Probable cytokinin riboside 5'-monophosphate phosphoribohydrolase LOGL1 (LOGL1) in Oryza sativa [Q8LR50]

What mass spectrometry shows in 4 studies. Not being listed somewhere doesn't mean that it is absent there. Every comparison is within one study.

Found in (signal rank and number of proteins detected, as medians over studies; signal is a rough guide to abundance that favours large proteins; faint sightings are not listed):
cultured cells; rank 610 of 1900 (1 study)
anther; rank 830 of 1700 (1 study)
leaf (Oryza sativa with Magnaporthe oryzae); rank 1300 of 2300 (1 study)
leaf; rank 3500 of 7800 (1 study)
seed; rank 3400 of 6000 (1 study)